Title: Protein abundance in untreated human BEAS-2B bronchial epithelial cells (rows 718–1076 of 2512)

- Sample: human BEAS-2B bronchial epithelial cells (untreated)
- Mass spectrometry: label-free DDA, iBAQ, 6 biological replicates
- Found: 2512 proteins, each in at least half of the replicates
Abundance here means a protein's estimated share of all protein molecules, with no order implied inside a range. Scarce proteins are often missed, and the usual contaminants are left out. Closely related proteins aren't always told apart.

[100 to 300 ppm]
- AK1 Adenylate kinase isoenzyme 1 [P00568]
- ALDH7A1 Alpha-aminoadipic semialdehyde dehydrogenase [P49419]
- ALDH9A1 4-trimethylaminobutyraldehyde dehydrogenase [P49189]
- AP2B1 AP-2 complex subunit beta [P63010]
- APMAP Adipocyte plasma membrane-associated protein [Q9HDC9]
- ARPC3 Actin-related protein 2/3 complex subunit 3 [O15145]
- ATP2A2 Sarcoplasmic/endoplasmic reticulum calcium ATPase 2 [P16615]
- ATP5PB ATP synthase peripheral stalk subunit b, mitochondrial [P24539]
- BAG2 BAG family molecular chaperone regulator 2 [O95816]
- CAPN2 Calpain-2 catalytic subunit [P17655]
- CD44 CD44 antigen [P16070]
- CHMP1A Charged multivesicular body protein 1a [Q9HD42]
- CHMP4B Charged multivesicular body protein 4b [Q9H444]
- CHRAC1 Chromatin accessibility complex protein 1 [Q9NRG0]
- CLIC4 Chloride intracellular channel protein 4 [Q9Y696]
- CNDP2 Cytosolic non-specific dipeptidase [Q96KP4]
- COPA Coatomer subunit alpha [P53621]
- CPSF6 Cleavage and polyadenylation specificity factor subunit 6 [Q16630]
- CSTF2 Cleavage stimulation factor subunit 2 [P33240]
- CYB5R3 NADH-cytochrome b5 reductase 3 [P00387]
- DHCR7 7-dehydrocholesterol reductase [Q9UBM7]
- DHFR Dihydrofolate reductase [P00374]
- DLST Dihydrolipoyllysine-residue succinyltransferase component of 2-oxoglutarate dehydrogenase complex, mitochondrial [P36957]
- DNAJA1 DnaJ homolog subfamily A member 1 [P31689]
- DR1 Protein Dr1 [Q01658]
- DTD1 D-aminoacyl-tRNA deacylase 1 [Q8TEA8]
- EHD1 EH domain-containing protein 1 [Q9H4M9]
- EI24 Etoposide-induced protein 2.4 homolog [O14681]
- FADS2 Acyl-CoA 6-desaturase [O95864]
- FUS RNA-binding protein FUS [P35637]
- GART Trifunctional purine biosynthetic protein adenosine-3 [P22102]
- GNS N-acetylglucosamine-6-sulfatase [P15586]
- GOT2 Aspartate aminotransferase, mitochondrial [P00505]
- GTF2A1 Transcription initiation factor IIA subunit 1 [P52655]
- H3BN98 40S ribosomal protein S15a
- HDLBP Vigilin [Q00341]
- HMGN1 Non-histone chromosomal protein HMG-14 [P05114]
- HNRNPDL Heterogeneous nuclear ribonucleoprotein D-like [O14979]
- HPRT1 Hypoxanthine-guanine phosphoribosyltransferase [P00492]
- HSPA6/HSPA7 Heat shock 70 kDa protein 6 [P17066]
- ITGA3 Integrin alpha-3 [P26006]
- KIF5B Kinesin-1 heavy chain [P33176]
- LAPTM4A Lysosomal-associated transmembrane protein 4A [Q15012]
- LIN7C Protein lin-7 homolog C [Q9NUP9]
- LSM12 Protein LSM12 [Q3MHD2]
- MCM5 DNA replication licensing factor MCM5 [P33992]
- MED20 Mediator of RNA polymerase II transcription subunit 20 [Q9H944]
- MRFAP1 MORF4 family-associated protein 1 [Q9Y605]
- MVP Major vault protein [Q14764]
- NANS N-acetylneuraminate-9-phosphate synthase [Q9NR45]
- NDUFB10 NADH dehydrogenase [ubiquinone] 1 beta subcomplex subunit 10 [O96000]
- NOP56 Nucleolar protein 56 [O00567]
- NSDHL Sterol-4-alpha-carboxylate 3-dehydrogenase, decarboxylating [Q15738]
- NTMT1 N-terminal Xaa-Pro-Lys N-methyltransferase 1 [Q9BV86]
- OAT Ornithine aminotransferase, mitochondrial [P04181]
- PAIP1 Polyadenylate-binding protein-interacting protein 1 [Q9H074]
- PLS3 Plastin-3 [P13797]
- POLR2E DNA-directed RNA polymerases I, II, and III subunit RPABC1 [P19388]
- PPP1CA Serine/threonine-protein phosphatase PP1-alpha catalytic subunit [P62136]
- PRDX4 Peroxiredoxin-4 [Q13162]
- PRKDC DNA-dependent protein kinase catalytic subunit [P78527]
- PSMA2 Proteasome subunit alpha type-2 [P25787]
- PSMB3 Proteasome subunit beta type-3 [P49720]
- PSMB5 Proteasome subunit beta type-5 [P28074]
- PSMC4 26S proteasome regulatory subunit 6B [P43686]
- PSMG1 Proteasome assembly chaperone 1 [O95456]
- PTGR1 Prostaglandin reductase 1 [Q14914]
- PTTG1IP Pituitary tumor-transforming gene 1 protein-interacting protein [P53801]
- PYGB Glycogen phosphorylase, brain form [P11216]
- RAB5B Ras-related protein Rab-5B [P61020]
- RARS1 Arginine--tRNA ligase, cytoplasmic [P54136]
- RCN1 Reticulocalbin-1 [Q15293]
- RDX Radixin [P35241]
- RRM1 Ribonucleoside-diphosphate reductase large subunit [P23921]
- SEC11A Signal peptidase complex catalytic subunit SEC11A [P67812]
- SERPINB6 Serpin B6 [P35237]
- SNX6 Sorting nexin-6 [Q9UNH7]
- STX7 Syntaxin-7 [O15400]
- SUMF2 Inactive C-alpha-formylglycine-generating enzyme 2 [Q8NBJ7]
- TNPO1 Transportin-1 [Q92973]
- TOP2A DNA topoisomerase 2-alpha [P11388]
- TXNDC12 Thioredoxin domain-containing protein 12 [O95881]
- UCHL3 Ubiquitin carboxyl-terminal hydrolase isozyme L3 [P15374]
- XPO1 Exportin-1 [O14980]

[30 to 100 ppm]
- ACO2 Aconitate hydratase, mitochondrial [Q99798]
- ACOT13 Acyl-coenzyme A thioesterase 13 [Q9NPJ3]
- ACOT9 Acyl-coenzyme A thioesterase 9, mitochondrial [Q9Y305]
- ACSL3 Fatty acid CoA ligase Acsl3 [O95573]
- ACTC1/ACTG2/ACTA1/… Actin, alpha cardiac muscle 1 [P68032]
- ACTR1A Alpha-centractin [P61163]
- ACTR1B Beta-centractin [P42025]
- ADH5 Alcohol dehydrogenase class-3 [P11766]
- ADSS2 Adenylosuccinate synthetase isozyme 2 [P30520]
- AIP AH receptor-interacting protein [O00170]
- AKR1B1 Aldo-keto reductase family 1 member B1 [P15121]
- AKR7A2 Aflatoxin B1 aldehyde reductase member 2 [O43488]
- ALDH18A1 Delta-1-pyrroline-5-carboxylate synthase [P54886]
- ANPEP Aminopeptidase N [P15144]
- ANXA4 Annexin A4 [P09525]
- AP2A1 AP-2 complex subunit alpha-1 [O95782]
- APEH Acylamino-acid-releasing enzyme [P13798]
- APRT Adenine phosphoribosyltransferase [P07741]
- ARF5 ADP-ribosylation factor 5 [P84085]
- ARL3 ADP-ribosylation factor-like protein 3 [P36405]
- ASPH Aspartyl/asparaginyl beta-hydroxylase [Q12797]
- ATL3 Atlastin-3 [Q6DD88]
- ATP1B3 Sodium/potassium-transporting ATPase subunit beta-3 [P54709]
- ATP5MF ATP synthase F(0) complex subunit f, mitochondrial [P56134]
- ATP6V1B2 V-type proton ATPase subunit B, brain isoform [P21281]
- ATP6V1E1 V-type proton ATPase subunit E 1 [P36543]
- ATP6V1G1 V-type proton ATPase subunit G 1 [O75348]
- ATXN10 Ataxin-10 [Q9UBB4]
- BCAS2 Pre-mRNA-splicing factor SPF27 [O75934]
- BST2 Bone marrow stromal antigen 2 [Q10589]
- BTF3L4 Transcription factor BTF3 homolog 4 [Q96K17]
- BUD31 Protein BUD31 homolog [P41223]
- BZW2 eIF5-mimic protein 1 [Q9Y6E2]
- CADM3 Cell adhesion molecule 3 [Q8N126]
- CALD1 Caldesmon [Q05682]
- CAND1 Cullin-associated NEDD8-dissociated protein 1 [Q86VP6]
- CAP2 Adenylyl cyclase-associated protein 2 [P40123]
- CAST Calpastatin [A0A6Q8PGN6]
- CBR3 Carbonyl reductase [NADPH] 3 [O75828]
- CCAR2 Cell cycle and apoptosis regulator protein 2 [Q8N163]
- CCDC12 Coiled-coil domain-containing protein 12 [Q8WUD4]
- CCDC124 Coiled-coil domain-containing protein 124 [Q96CT7]
- CD81 CD81 antigen [P60033]
- CDV3 Protein CDV3 homolog [Q9UKY7]
- CHCHD2/CHCHD2P9 Coiled-coil-helix-coiled-coil-helix domain-containing protein 2 [Q9Y6H1]
- CHMP2A Charged multivesicular body protein 2a [O43633]
- CHMP4A Charged multivesicular body protein 4a [Q9BY43]
- CHORDC1 Cysteine and histidine-rich domain-containing protein 1 [Q9UHD1]
- CIRBP Cold-inducible RNA-binding protein [Q14011]
- CISD1 CDGSH iron-sulfur domain-containing protein 1 [Q9NZ45]
- CLNS1A Methylosome subunit pICln [P54105]
- CLPP ATP-dependent Clp protease proteolytic subunit, mitochondrial [Q16740]
- CNP 2',3'-cyclic-nucleotide 3'-phosphodiesterase [P09543]
- COL1A1 Collagen alpha-1(I) chain [P02452]
- COPE Coatomer subunit epsilon [O14579]
- COPS3 COP9 signalosome complex subunit 3 [Q9UNS2]
- COPS6 COP9 signalosome complex subunit 6 [Q7L5N1]
- CORO1B Coronin-1B [Q9BR76]
- CSNK2A1/CSNK2A3 Casein kinase II subunit alpha [P68400]
- CTNNA1 Catenin alpha-1 [P35221]
- CTTN Src substrate cortactin [Q14247]
- CWC15 Spliceosome-associated protein CWC15 homolog [Q9P013]
- CYB5B Cytochrome b5 type B [O43169]
- CYRIB CYFIP-related Rac1 interactor B [Q9NUQ9]
- DARS1 Aspartate--tRNA ligase, cytoplasmic [P14868]
- DAZAP1 DAZ-associated protein 1 [Q96EP5]
- DBN1 Drebrin [Q16643]
- DCPS m7GpppX diphosphatase [Q96C86]
- DDAH2 Putative hydrolase DDAH2 [O95865]
- DDT/DDTL D-dopachrome decarboxylase [P30046]
- DHX15 ATP-dependent RNA helicase DHX15 [O43143]
- DLD Dihydrolipoyl dehydrogenase, mitochondrial [P09622]
- DNAJB11 DnaJ homolog subfamily B member 11 [Q9UBS4]
- DNAJC8 DnaJ homolog subfamily C member 8 [O75937]
- DYNC1H1 Cytoplasmic dynein 1 heavy chain 1 [Q14204]
- DYNLT1 Dynein light chain Tctex-type 1 [P63172]
- EFHD2 EF-hand domain-containing protein D2 [Q96C19]
- EFTUD2 116 kDa U5 small nuclear ribonucleoprotein component [Q15029]
- EIF2B5 Translation initiation factor eIF2B subunit epsilon [Q13144]
- EIF2S2 Eukaryotic translation initiation factor 2 subunit 2 [P20042]
- EIF3A Eukaryotic translation initiation factor 3 subunit A [Q14152]
- EIF3B Eukaryotic translation initiation factor 3 subunit B [P55884]
- EIF3E Eukaryotic translation initiation factor 3 subunit E [P60228]
- EIF3F Eukaryotic translation initiation factor 3 subunit F [O00303]
- EIF3H Eukaryotic translation initiation factor 3 subunit H [O15372]
- EIF3J Eukaryotic translation initiation factor 3 subunit J [O75822]
- EIF3L Eukaryotic translation initiation factor 3 subunit L [Q9Y262]
- ENO2 Gamma-enolase [P09104]
- ENSA Alpha-endosulfine [O43768]
- EPRS1 Bifunctional glutamate/proline--tRNA ligase [P07814]
- ESYT1 Extended synaptotagmin-1 [Q9BSJ8]
- ETF1 Eukaryotic peptide chain release factor subunit 1 [P62495]
- EXOSC6 Exosome complex component MTR3 [Q5RKV6]
- FAF2 FAS-associated factor 2 [Q96CS3]
- FAM3C Protein FAM3C [Q92520]
- FAM50A Protein FAM50A [Q14320]
- FARSB Phenylalanine--tRNA ligase beta subunit [Q9NSD9]
- FDPS Farnesyl pyrophosphate synthase [P14324]
- FKBP2 Peptidyl-prolyl cis-trans isomerase FKBP2 [P26885]
- FLOT2 Flotillin-2 [Q14254]
- FTH1 Ferritin heavy chain [P02794]
- FTL Ferritin light chain [P02792]
- FXR1 RNA-binding protein FXR1 [P51114]
- G3BP2 Ras GTPase-activating protein-binding protein 2 [Q9UN86]
- GET3 ATPase GET3 [O43681]
- GLIPR2 Golgi-associated plant pathogenesis-related protein 1 [Q9H4G4]
- GLRX Glutaredoxin-1 [P35754]
- GLRX5 Glutaredoxin-related protein 5, mitochondrial [Q86SX6]
- GLUD1/GLUD2 Glutamate dehydrogenase 1, mitochondrial [P00367]
- GLUL Glutamine synthetase [P15104]
- GNG5 Guanine nucleotide-binding protein G(I)/G(S)/G(O) subunit gamma-5 [P63218]
- GNPNAT1 Glucosamine 6-phosphate N-acetyltransferase [Q96EK6]
- GPX4 Phospholipid hydroperoxide glutathione peroxidase GPX4 [P36969]
- GSR Glutathione reductase, mitochondrial [P00390]
- GSS Glutathione synthetase [P48637]
- GTF2E1 General transcription factor IIE subunit 1 [P29083]
- HARS1 Histidine--tRNA ligase, cytoplasmic [P12081]
- HDAC2 Histone deacetylase 2 [Q92769]
- HEXB Beta-hexosaminidase subunit beta [P07686]
- HIBADH 3-hydroxyisobutyrate dehydrogenase, mitochondrial [P31937]
- HMGN4 High mobility group nucleosome-binding domain-containing protein 4 [O00479]
- HP1BP3 Heterochromatin protein 1-binding protein 3 [Q5SSJ5]
- HSD17B12 Very-long-chain 3-oxoacyl-CoA reductase [Q53GQ0]
- HSD17B4 Peroxisomal multifunctional enzyme type 2 [P51659]
- IDH2 Isocitrate dehydrogenase [NADP], mitochondrial [P48735]
- IGF2BP2 Insulin-like growth factor 2 mRNA-binding protein 2 [Q9Y6M1]
- ILK Scaffold protein ILK [Q13418]
- ILKAP Integrin-linked kinase-associated serine/threonine phosphatase 2C [Q9H0C8]
- IMMT MICOS complex subunit MIC60 [Q16891]
- IPO5 Importin-5 [O00410]
- KCTD12 BTB/POZ domain-containing protein KCTD12 [Q96CX2]
- KPNA3 Importin subunit alpha-4 [O00505]
- KTN1 Kinectin [Q86UP2]
- LAMP2 Lysosome-associated membrane glycoprotein 2 [P13473]
- LRPPRC Leucine-rich PPR motif-containing protein, mitochondrial [P42704]
- LRRC47 Leucine-rich repeat-containing protein 47 [Q8N1G4]
- LSM7 U6 snRNA-associated Sm-like protein LSm7 [Q9UK45]
- LSM8 U6 snRNA-associated Sm-like protein LSm8 [O95777]
- LSS Lanosterol synthase [P48449]
- LTA4H Leukotriene A-4 hydrolase [P09960]
- LUC7L2 Putative RNA-binding protein Luc7-like 2 [Q9Y383]
- MAP1B Microtubule-associated protein 1B [P46821]
- MAPK1 Mitogen-activated protein kinase 1 [P28482]
- MARCKSL1 MARCKS-related protein [P49006]
- MBNL1 Muscleblind-like protein 1 [Q9NR56]
- MCCC2 Methylcrotonoyl-CoA carboxylase beta chain, mitochondrial [Q9HCC0]
- MCM6 DNA replication licensing factor MCM6 [Q14566]
- MT1E Metallothionein-1E [P04732]
- MTAP S-methyl-5'-thioadenosine phosphorylase [Q13126]
- NAA10 N-alpha-acetyltransferase 10 [P41227]
- NAPRT Nicotinate phosphoribosyltransferase [Q6XQN6]
- NCEH1 Neutral cholesterol ester hydrolase 1 [Q6PIU2]
- NDRG1 Protein NDRG1 [Q92597]
- NDUFA8 NADH dehydrogenase [ubiquinone] 1 alpha subcomplex subunit 8 [P51970]
- NDUFB5 NADH dehydrogenase [ubiquinone] 1 beta subcomplex subunit 5, mitochondrial [O43674]
- NDUFS3 NADH dehydrogenase [ubiquinone] iron-sulfur protein 3, mitochondrial [O75489]
- NDUFS8 NADH dehydrogenase [ubiquinone] iron-sulfur protein 8, mitochondrial [O00217]
- NMT1 Glycylpeptide N-tetradecanoyltransferase 1 [P30419]
- NOP16 Nucleolar protein 16 [Q9Y3C1]
- NPEPPS Puromycin-sensitive aminopeptidase [P55786]
- NSFL1C NSFL1 cofactor p47 [Q9UNZ2]
- NUCB1 Nucleobindin-1 [Q02818]
- OXCT1 Succinyl-CoA:3-ketoacid coenzyme A transferase 1, mitochondrial [P55809]
- P4HA2 Prolyl 4-hydroxylase subunit alpha-2 [O15460]
- PAFAH1B2 Platelet-activating factor acetylhydrolase IB subunit alpha2 [P68402]
- PAFAH1B3 Platelet-activating factor acetylhydrolase IB subunit alpha1 [Q15102]
- PAK2 Serine/threonine-protein kinase PAK 2 [Q13177]
- PBDC1 Protein PBDC1 [Q9BVG4]
- PDCD10 Programmed cell death protein 10 [Q9BUL8]
- PFDN1 Prefoldin subunit 1 [O60925]
- PFKL ATP-dependent 6-phosphofructokinase, liver type [P17858]
- PGRMC2 Membrane-associated progesterone receptor component 2 [O15173]
- PITPNB Phosphatidylinositol transfer protein beta isoform [P48739]
- PPA1 Inorganic pyrophosphatase [Q15181]
- PPM1G Protein phosphatase 1G [O15355]
- PPP1CC Serine/threonine-protein phosphatase PP1-gamma catalytic subunit [P36873]
- PPT1 Palmitoyl-protein thioesterase 1 [P50897]
- PQBP1 Polyglutamine-binding protein 1 [O60828]
- PRMT1 Protein arginine N-methyltransferase 1 [Q99873]
- PRRC1 Protein PRRC1 [Q96M27]
- PRXL2A Peroxiredoxin-like 2A [Q9BRX8]
- PSAT1 Phosphoserine aminotransferase [Q9Y617]
- PSMB9 Proteasome subunit beta type-9 [P28065]
- PSMD13 26S proteasome non-ATPase regulatory subunit 13 [Q9UNM6]
- PSMD14 26S proteasome non-ATPase regulatory subunit 14 [O00487]
- PSMD2 26S proteasome non-ATPase regulatory subunit 2 [Q13200]
- PSMD5 26S proteasome non-ATPase regulatory subunit 5 [Q16401]
- PSME3IP1 PSME3-interacting protein [Q9GZU8]
- PTRH2 Peptidyl-tRNA hydrolase 2, mitochondrial [Q9Y3E5]
- PUF60 Poly(U)-binding-splicing factor PUF60 [Q9UHX1]
- PYCR1 Pyrroline-5-carboxylate reductase 1, mitochondrial [P32322]
- PYGL Glycogen phosphorylase, liver form [P06737]
- QKI KH domain-containing RNA-binding protein QKI [Q96PU8]
- RAB11FIP1/RAB11FIP2 Rab11 family-interacting protein 1 [Q6WKZ4]
- RAB13 Ras-related protein Rab-13 [P51153]
- RAB14 Ras-related protein Rab-14 [P61106]
- RAB21 Ras-related protein Rab-21 [Q9UL25]
- RAB3D Ras-related protein Rab-3D [O95716]
- RAB8A Ras-related protein Rab-8A [P61006]
- RAD23B UV excision repair protein RAD23 homolog B [P54727]
- RANGAP1 Ran GTPase-activating protein 1 [P46060]
- RBM3 RNA-binding protein 3 [P98179]
- RBM39 RNA-binding protein 39 [Q14498]
- RBM42 RNA-binding protein 42 [Q9BTD8]
- RER1 Protein RER1 [O15258]
- RNPS1 RNA-binding protein with serine-rich domain 1 [Q15287]
- RO60 RNA-binding protein RO60 [P10155]
- RPA3 Replication protein A 14 kDa subunit [P35244]
- RPE Ribulose-phosphate 3-epimerase [Q96AT9]
- RPN2 Dolichyl-diphosphooligosaccharide--protein glycosyltransferase subunit 2 [P04844]
- RSU1 Ras suppressor protein 1 [Q15404]
- RTCB RNA-splicing ligase RtcB homolog [Q9Y3I0]
- SAR1A Small COPII coat GTPase SAR1A [Q9NR31]
- SAR1B Small COPII coat GTPase SAR1B [Q9Y6B6]
- SBDS Ribosome maturation protein SBDS [Q9Y3A5]
- SCAMP1 Secretory carrier-associated membrane protein 1 [O15126]
- SCARB2 Lysosome membrane protein 2 [Q14108]
- SCFD1 Sec1 family domain-containing protein 1 [Q8WVM8]
- SCP2 Sterol carrier protein 2 [P22307]
- SEC13 Protein SEC13 homolog [P55735]
- SF1 Splicing factor 1 [Q15637]
- SF3A1 Splicing factor 3A subunit 1 [Q15459]
- SF3A3 Splicing factor 3A subunit 3 [Q12874]
- SF3B6 Splicing factor 3B subunit 6 [Q9Y3B4]
- SH3GL1 Endophilin-A2 [Q99961]
- SLC1A5 Neutral amino acid transporter B(0) [Q15758]
- SLC25A6 ADP/ATP translocase 3 [P12236]
- SLC2A1 Solute carrier family 2, facilitated glucose transporter member 1 [P11166]
- SMN1 Survival motor neuron protein [Q16637]
- SMS Spermine synthase [P52788]
- SNRPA1 U2 small nuclear ribonucleoprotein A' [P09661]
- SNRPN/SNRPB Small nuclear ribonucleoprotein-associated protein N [P63162]
- SNX2 Sorting nexin-2 [O60749]
- SPC24 Kinetochore protein Spc24 [Q8NBT2]
- SPTAN1 Spectrin alpha chain, non-erythrocytic 1 [Q13813]
- SRM Spermidine synthase [P19623]
- SRR Serine racemase [Q9GZT4]
- SRSF10 Serine/arginine-rich splicing factor 10 [O75494]
- SRSF5 Serine/arginine-rich splicing factor 5 [Q13243]
- SRSF7 Serine/arginine-rich splicing factor 7 [Q16629]
- STRAP Serine-threonine kinase receptor-associated protein [Q9Y3F4]
- SUB1 Activated RNA polymerase II transcriptional coactivator p15 [P53999]
- SUCLG1 Succinate--CoA ligase [ADP/GDP-forming] subunit alpha, mitochondrial [P53597]
- SUGT1 Protein SGT1 homolog [Q9Y2Z0]
- SYAP1 Synapse-associated protein 1 [Q96A49]
- TARS1 Threonine--tRNA ligase 1, cytoplasmic [P26639]
- TECR Very-long-chain enoyl-CoA reductase [Q9NZ01]
- TIPRL TIP41-like protein [O75663]
- TK1 Thymidine kinase, cytosolic [P04183]
- TMED2 Transmembrane emp24 domain-containing protein 2 [Q15363]
- TMED7 Transmembrane emp24 domain-containing protein 7 [Q9Y3B3]
- TMEM43 Transmembrane protein 43 [Q9BTV4]
- TOMM34 Mitochondrial import receptor subunit TOM34 [Q15785]
- TOMM40 Mitochondrial import receptor subunit TOM40 homolog [O96008]
- TP53 Cellular tumor antigen p53 [P04637]
- TP53RK EKC/KEOPS complex subunit TP53RK [Q96S44]
- TPM1 Tropomyosin alpha-1 chain [P09493]
- TUBA4A Tubulin alpha-4A chain [P68366]
- TUBB3 Tubulin beta-3 chain [Q13509]
- TUBB4A Tubulin beta-4A chain [P04350]
- U2AF2 Splicing factor U2AF 65 kDa subunit [P26368]
- UBAP2L Ubiquitin-associated protein 2-like [Q14157]
- UBE2V2 Ubiquitin-conjugating enzyme E2 variant 2 [Q15819]
- UBXN1 UBX domain-containing protein 1 [Q04323]
- USP5 Ubiquitin carboxyl-terminal hydrolase 5 [P45974]
- VAMP2 Vesicle-associated membrane protein 2 [P63027]
- VAPA Vesicle-associated membrane protein-associated protein A [Q9P0L0]
- VAPB Vesicle-associated membrane protein-associated protein B/C [O95292]
- VDAC3 Non-selective voltage-gated ion channel VDAC3 [Q9Y277]
- VPS35 Vacuolar protein sorting-associated protein 35 [Q96QK1]
- WDR5 WD repeat-containing protein 5 [P61964]
- YAP1 Transcriptional coactivator YAP1 [P46937]
- ZNF207 BUB3-interacting and GLEBS motif-containing protein ZNF207 [O43670]
- ZNF326 DBIRD complex subunit ZNF326 [Q5BKZ1]
- ZNRD2 Protein ZNRD2 [O60232]